# CycK – Cyclin-K in Drosophila melanogaster

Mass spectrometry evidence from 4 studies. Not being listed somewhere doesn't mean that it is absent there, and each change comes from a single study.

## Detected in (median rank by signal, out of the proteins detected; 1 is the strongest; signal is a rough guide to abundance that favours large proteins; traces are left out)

S2R+ cells: rank 2500 of 4300 (1 study)

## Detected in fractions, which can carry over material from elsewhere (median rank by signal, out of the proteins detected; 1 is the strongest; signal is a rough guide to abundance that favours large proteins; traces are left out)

embryo, nucleus: rank 880 of 3600 (1 study)

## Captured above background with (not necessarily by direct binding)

detour:GFP pull-down vs GFP alone — anti-GFP pull-downs from Drosophila S2 cells vs anti-GFP pull-downs from Drosophila S2 cells expressing GFP — quantified only in detour:GFP (n=3)
hangover-GFP anti-GFP IP vs untagged control anti-GFP IP — nuclear extracts of Drosophila S2 cells — quantified only in hangover-GFP IP (n=3)